# PODXL (Podocalyxin), Felis catus

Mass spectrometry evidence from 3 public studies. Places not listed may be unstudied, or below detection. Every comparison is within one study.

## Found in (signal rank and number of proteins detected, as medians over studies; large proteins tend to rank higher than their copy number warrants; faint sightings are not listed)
* oocytes	no. 510 of 3200 (1 study)
* blood serum	no. 610 of 1600 (1 study)
* renal cortex	no. 810 of 2600 (1 study)
* renal medulla	no. 890 of 2400 (1 study)